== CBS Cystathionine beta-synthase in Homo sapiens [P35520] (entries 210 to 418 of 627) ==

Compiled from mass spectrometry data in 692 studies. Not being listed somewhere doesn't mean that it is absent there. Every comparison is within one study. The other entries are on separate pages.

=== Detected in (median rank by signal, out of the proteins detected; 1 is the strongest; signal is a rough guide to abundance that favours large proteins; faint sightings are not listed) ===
glioblastoma cells | #2200 of 6800 (4 studies, 270 to 3500)
brain | #2000 of 5700 (2 studies)
dentate gyrus | #1900 of 4900 (1 study)
HLE-B3 cells | #1900 of 4600 (1 study)
blood outgrowth endothelial cells | #2500 of 8300 (1 study)
RD cells | #2400 of 7700 (2 studies, 2000 to 2900)
HK-2 cells (Homo sapiens with Severe acute respiratory syndrome coronavirus 2) | #1800 of 4300 (1 study)
hepatic progenitor cells | #1600 of 3400 (1 study)
meibomian gland carcinoma cells | #1700 of 3800 (1 study)
A431 cells | #2200 of 6200 (2 studies, 2100 to 2300)
NCI-H1975 cells | #2500 of 7900 (1 study)
HFFF-TERT fibroblasts | #2400 of 6900 (2 studies, 1400 to 3300)
hepatic stellate cells | #2300 of 6400 (1 study)
HL-60 cells | #1700 of 3700 (2 studies, 1300 to 2200)
mesangial cells | #2400 of 6800 (1 study)
pancreas | #1700 of 3600 (4 studies, 940 to 1800)
HFFF-TERT fibroblasts (Homo sapiens with Vaccinia virus) | #2400 of 6900 (2 studies, 1400 to 3400)
T24 cells | #2500 of 7700 (2 studies, 2400 to 2700)
2-cell embryo | #2300 of 6100 (1 study)
podocytes | #1600 of 2900 (1 study)
HepG2 cells | #2400 of 6700 (17 studies, middle half 1600 to 2900)
LNCaP-abl cells | #1300 of 1900 (1 study)
SU.86.86 cells | #2600 of 7900 (1 study)
astrocytes | #1700 of 3200 (2 studies, 1200 to 2200)
SKM-1 cells | #2300 of 6000 (1 study)
neurons | #2300 of 5800 (1 study)
pancreatic β-like cell spheroids | #1500 of 2400 (1 study)
MOLT-4 cells | #2300 of 5600 (2 studies, 1900 to 2600)
SNU-423 cells | #2500 of 6600 (1 study)
cancer cell lines | #2500 of 6900 (2 studies, 1000 to 4000)
entorhinal cortex | #2100 of 4800 (1 study)
PANC-1 cells | #2500 of 6600 (5 studies, 1300 to 4500)
SIG-M5 cells | #2300 of 5800 (1 study)
MM6 cells | #2400 of 5900 (1 study)
Caco-2 cells | #2500 of 6800 (3 studies, 2400 to 3000)
Ewing sarcoma cells | #2700 of 7300 (1 study)
dorsolateral prefrontal cortex | #1700 of 2800 (1 study)
UPMD2 cells | #1800 of 3200 (1 study)
dermal fibroblasts | #2400 of 5700 (6 studies, 620 to 4700)
C3A cells | #1900 of 3400 (1 study)
NCI-H2030 cells | #2500 of 6200 (1 study)
SW480 cells | #2900 of 7900 (5 studies, 2200 to 4500)
high-grade glioma | #2200 of 4600 (1 study)
SK-N-SH cells (Homo sapiens with Severe acute respiratory syndrome coronavirus 2) | #2200 of 4600 (1 study)
microglia | #2800 of 7200 (1 study)
OMM2.5 cells | #1900 of 3400 (1 study)
ventricular zone | #1700 of 2600 (1 study)
U937 cells | #2300 of 4600 (2 studies, 1100 to 3400)
iPSC-derived cardioids | #2300 of 4600 (1 study)
RERF-LC-KJ cells | #1900 of 3300 (1 study)
Merkel cell carcinoma xenograft tumor (Homo sapiens with Mus musculus) | #3500 of 11000 (1 study)
K029A cells | #2700 of 6600 (1 study)
THP-1 macrophages (Homo sapiens with Vaccinia virus) | #2900 of 7200 (1 study)
cardiac organoids | #2500 of 5100 (2 studies, 2400 to 2500)
1321N1 cells | #3600 of 11000 (1 study)
BT-549 cells | #2700 of 5900 (4 studies, 2100 to 3700)
THP-1 macrophages | #2600 of 5500 (4 studies, 1000 to 3700)
3D bone model | #2000 of 3300 (1 study)
cancer-associated fibroblasts | #2900 of 6700 (2 studies, 2300 to 3400)
N/TERT keratinocytes | #2400 of 4700 (1 study)
sensorimotor cortex | #2000 of 3200 (1 study)
brainstem | #2200 of 4000 (1 study)
Caco-2 cells (Homo sapiens with Severe acute respiratory syndrome coronavirus 2) | #2800 of 6300 (2 studies, 2500 to 3100)
middle temporal gyrus | #2000 of 3200 (1 study)
MOLM-13 cells | #3100 of 7600 (2 studies, 2400 to 3800)
Flp-In 293 cells | #3100 of 7700 (1 study)
bone marrow plasma cells | #2800 of 5900 (1 study)
fibroblasts (Homo sapiens with Murine respirovirus) | #3100 of 7300 (1 study)
OPM-2 cells | #3200 of 8100 (1 study)
HMy2.C1R cells | #3200 of 7700 (1 study)
HFF-1 cells | #2600 of 5400 (3 studies, 2600 to 3200)
NCI-H23 cells | #2700 of 5400 (2 studies, 1500 to 3800)
cultured cancer cells | #3300 of 8300 (1 study)
BeWo b30 cells | #2300 of 4000 (1 study)
QBI-293 cells | #3000 of 7000 (1 study)
ovarian tumor | #3300 of 8100 (2 studies, 3000 to 3600)
SW620 cells | #3100 of 6800 (3 studies, 1800 to 4000)
BT-474 cells | #2900 of 6100 (3 studies, 2500 to 3100)
HMC3 cells | #3400 of 8100 (2 studies, 1500 to 5300)
olfactory neuroepithelial cells | #2000 of 2900 (1 study)
VL-17A cells | #3000 of 6100 (1 study)
glioma stem cells | #3200 of 7000 (1 study)
SK-MEL-28 cells | #4000 of 11000 (1 study)
iPSC-derived astrocytes | #3100 of 6800 (2 studies, 2400 to 3900)
CD4+ CAR-T cells | #2800 of 5100 (1 study)
keratinocytes | #2500 of 4200 (3 studies, 2500 to 2900)
HSB-2 cells | #2200 of 3300 (1 study)
Mono-Mac-6 cells | #3000 of 6000 (1 study)
HFFF-TERT fibroblasts (Homo sapiens with Human betaherpesvirus 5) | #3300 of 7000 (2 studies, 2900 to 3700)
white matter | #2400 of 3600 (1 study)
HUVEC | #3600 of 8500 (3 studies, 1700 to 3600)
Burkitt lymphoma tumor | #2800 of 4900 (1 study)
SW1990 cells | #3300 of 7000 (1 study)
A-498 cells | #3400 of 7400 (1 study)
Caki-1 cells | #2300 of 3400 (1 study)
fibroblasts | #3400 of 7300 (3 studies, 3100 to 4200)
HCCLM3 cells | #3000 of 5800 (1 study)
transplanted colon organoids | #2800 of 4700 (1 study)
Flp-In T-REx 293 cells | #3700 of 8300 (1 study)
KURAMOCHI cells | #2900 of 5100 (1 study)
Jurkat cells | #3500 of 7600 (6 studies, 990 to 4300)
umbilical vein endothelial cells | #3100 of 5900 (3 studies, 2800 to 3500)
PC-3 cells | #3200 of 6000 (4 studies, 2000 to 3600)
HEL92.1.7 cells | #3100 of 5800 (1 study)
HaCaT cells | #3700 of 8400 (3 studies, 3600 to 5100)
cardiac fibroblasts | #2600 of 3900 (1 study)
HaCaT cells (Homo sapiens with Human alphaherpesvirus 1) | #3300 of 6600 (1 study)
MCF10A cells | #2900 of 5000 (2 studies, 730 to 5100)
A375 cells | #3100 of 5600 (8 studies, middle half 2000 to 4000)
BEAS-2B cells | #3000 of 5100 (2 studies, 1700 to 4200)
T47D cells | #2900 of 4800 (5 studies, 1900 to 3200)
SK-MEL-2 cells | #3800 of 8000 (1 study)
BJ-5ta cells | #3400 of 6400 (1 study)
proximal tubular epithelial cells | #3400 of 6400 (1 study)
H441 cells | #3800 of 7700 (2 studies, 3500 to 4000)
placenta barrier model | #3600 of 7000 (1 study)
A549 cells | #3800 of 7700 (12 studies, middle half 3300 to 4500)
monocyte-derived macrophages | #3300 of 5800 (4 studies, 1900 to 4000)
MV4-11 cells | #3800 of 7400 (3 studies, 1700 to 6200)
HCC1937 cells | #2800 of 4100 (1 study)
MDA-MB-231 cells | #3200 of 5100 (3 studies, 2300 to 3400)
temporal cortex | #3100 of 4800 (2 studies, 2500 to 3700)
midbrain organoids | #3600 of 6300 (1 study)
MM1 cells | #3700 of 6400 (2 studies, 2600 to 4800)
Calu-3 cells (Homo sapiens with Severe acute respiratory syndrome coronavirus 2) | #4000 of 7400 (2 studies, 3500 to 4400)
OV231 cells | #3900 of 7200 (1 study)
Calu-3 cells | #4000 of 7400 (1 study)
HFF-1 cells (Homo sapiens with Human betaherpesvirus 5) | #3300 of 5100 (1 study)
IMR-90 cells | #4000 of 7500 (1 study)
H1299 cells | #3600 of 5900 (2 studies, 2700 to 4400)
PLB-985 cells | #3600 of 5900 (1 study)
ERα-CALUX cells | #3200 of 4700 (1 study)
cortical organoids | #3500 of 5500 (2 studies, 3400 to 3600)
pancreatic tumor | #4200 of 7600 (1 study)
synovial fibroblasts | #3700 of 6000 (1 study)
lung | #4500 of 8800 (1 study)
NCI-H929 cells | #4500 of 8500 (1 study)
ARPE-19 cells | #4000 of 6600 (2 studies, 3200 to 4800)
medulloblastoma tumor | #4500 of 8300 (1 study)
Capan-2 cells | #3400 of 4900 (1 study)
substantia nigra | #3600 of 5200 (1 study)
DKFZ-BT66 cells | #3700 of 5700 (1 study)
TIG-3 cells | #4100 of 6700 (1 study)
iPSC-derived midbrain dopaminergic neurons | #4100 of 6800 (2 studies, 3400 to 4900)
medulloblastoma | #4400 of 7700 (2 studies)
prostate cancer organoids | #4500 of 7100 (1 study)
CD8+ CAR-T cells | #4200 of 6400 (1 study)
mammary xenograft tumor (Homo sapiens with Mus musculus) | #4900 of 8300 (1 study)
SK-MEL-147 cells | #4800 of 8000 (1 study)
HCT116 cells | #5600 of 9900 (2 studies, 5300 to 5900)
SUM159PT cells | #4600 of 6800 (2 studies, 4500 to 4800)
lymphoma cell lines | #5400 of 9100 (1 study)
gastric cancer cell lines | #5000 of 7500 (1 study)
fibroblasts (Homo sapiens with Human betaherpesvirus 5) | #4800 of 6900 (1 study)
liver metastasis | #4900 of 7000 (1 study)
retinal pigment epithelium | #5000 of 7100 (1 study)
U-87 MG cells | #5100 of 7400 (1 study)
NCI-H660 cells | #5800 of 9500 (1 study)
LS180 cells | #6300 of 11000 (1 study)
A549 cells (Homo sapiens with Influenza A virus) | #5800 of 8800 (2 studies, 5500 to 6000)
iPSC-derived macrophages | #6200 of 9100 (1 study)

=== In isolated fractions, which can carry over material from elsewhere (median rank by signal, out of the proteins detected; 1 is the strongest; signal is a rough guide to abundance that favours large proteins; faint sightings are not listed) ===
Huh7 cells, culture medium | #270 of 1400 (1 study)
HEK293T cells, FUS droplets | #390 of 2400 (1 study)
blood serum, depleted of abundant proteins | #300 of 1200 (1 study)
MEG-01 cells, secretome | #420 of 2300 (1 study)
HEK293T cells, gel filtration complex fractions | #340 of 1500 (1 study)
HEK293 cells, cytosol | #570 of 3500 (1 study)
angular gyrus, sarkosyl-insoluble fraction | #640 of 4000 (1 study)
MIA PaCa-2 cells, soluble fraction | #460 of 2000 (1 study)
brain microvascular endothelial cells, culture medium | #430 of 1700 (1 study)
MDS-L cells, nucleus | #520 of 2400 (1 study)
iPSC-derived cortical neurons, insoluble fraction | #620 of 3200 (1 study)
induced pluripotent stem cells, culture medium | #440 of 1600 (1 study)
liver, RIPA-insoluble fraction | #440 of 1600 (1 study)
glioblastoma cells, culture medium | #540 of 2300 (1 study)
liver, RIPA-soluble fraction | #540 of 2200 (1 study)
T128 cells, cell surface | #630 of 2800 (1 study)
LNCaP cells, extracellular vesicles | #770 of 3800 (1 study)
kidney organoids, cellular fraction | #800 of 4100 (1 study)
pancreatic stellate cells, culture medium | #590 of 2100 (1 study)
HEK293T cells, extracellular vesicles | #600 of 2100 (3 studies, 560 to 1100)
fibroblasts, cytosol (Homo sapiens with Murine respirovirus) | #1000 of 5900 (1 study)
IMR-5 cells, plasma membrane | #880 of 4500 (1 study)
fibroblasts, cytosol | #1000 of 6100 (1 study)
MIA PaCa-2 cells, culture medium | #670 of 2600 (2 studies)
NGP cells, plasma membrane | #1000 of 5500 (1 study)
K562 cells, lysosomal insoluble fraction | #840 of 3600 (1 study)
MDA-MB-468 cells, culture medium | #700 of 2400 (1 study)
HBEC34-KT cells, culture medium | #1100 of 5000 (1 study)
iPSC-derived astrocytes, extracellular vesicles | #940 of 3600 (1 study)
HEK293T cells, microsomes | #1300 of 6400 (1 study)
HEK293 cells, soluble fraction | #1100 of 4300 (1 study)
pancreatic cancer cell lines, culture medium | #1200 of 4100 (1 study)
neuroblastoma xenograft, plasma membrane | #1300 of 4500 (1 study)
NBL-S cells, plasma membrane | #1400 of 4800 (1 study)
naive pluripotent stem cells, chromatin | #1600 of 5600 (1 study)

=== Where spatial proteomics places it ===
cytosol | U2OS cells, HEK293 cells, THP-1 cells, iPSC-CMs

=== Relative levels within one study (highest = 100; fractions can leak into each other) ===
autonomic ganglia cancer cell lines 100, bone cancer cell lines 91, thyroid cancer cells 75, soft tissue cancer cell lines 74, down to stomach cancer cell lines 11
HCC1187 cells 100, HCC1569 cells 82, LCC2 cells 55, HCC1954 cells 40, down to SK-BR-3 cells 22
CAL-51 cells 100, BT-20 cells 90, HCC1143 cells 89, MCF7 cells 49, down to SUM149PT cells 30
MDA-MB-453 cells 100, HCC1599 cells 85, MDA-MB-468 cells 66, HCC2157 cells 65, down to MDA-MB-231 cells 34
induced pluripotent stem cells 100, neural progenitor cells 6, cortical neurons 3
hepatocytes 100, hepatic stellate cells 3, Kupffer cells 1, liver sinusoidal endothelial cells 1
induced pluripotent stem cells 100, embryoid bodies 63, foreskin fibroblasts 39
induced pluripotent stem cells 100, HT-29 cells 7, RKO cells 3
embryonic stem cells 100, embryoid bodies 82, foreskin fibroblasts 54
embryonic stem cells 100, embryoid bodies 84, foreskin fibroblasts 47
KG-1 cells 100, SET-2 cells 72, OCI-AML3 cells 70, OCI-AML5 cells 44, down to UT-7 cells 2
RPMI-7951 cells 100, G-361 cells 73, A375 cells 44, SH-4 cells 36, down to SK-MEL-1 cells 4